**Macaca mulatta PTPRD Receptor-type tyrosine-protein phosphatase delta**

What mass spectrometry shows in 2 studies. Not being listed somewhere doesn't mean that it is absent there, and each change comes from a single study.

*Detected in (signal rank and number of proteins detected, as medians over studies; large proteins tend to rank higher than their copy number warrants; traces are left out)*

- superior temporal gyrus [rank 920 of 6000 (1 study)]
- cerebrospinal fluid [rank 340 of 750 (1 study)]
- supramarginal gyrus [rank 1100 of 6200 (1 study)]
- hippocampus [rank 1100 of 5800 (1 study)]
- hypothalamus [rank 1300 of 6100 (1 study)]
- frontal pole [rank 1500 of 6000 (1 study)]
- ovary [rank 2700 of 4400 (1 study)]